Title: CHLRE_09g415550v5 (Uncharacterized protein), Chlamydomonas reinhardtii

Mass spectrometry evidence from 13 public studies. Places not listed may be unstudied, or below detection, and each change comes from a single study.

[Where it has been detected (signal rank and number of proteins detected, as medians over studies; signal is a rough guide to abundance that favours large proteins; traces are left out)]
cultured cells	rank 170 of 2600 (11 studies, middle half 96 to 250)

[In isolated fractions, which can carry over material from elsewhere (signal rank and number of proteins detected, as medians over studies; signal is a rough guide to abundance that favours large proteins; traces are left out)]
cultured cells, thylakoids	rank 100 of 2200 (1 study)
cultured cells, membranes	rank 100 of 1800 (1 study)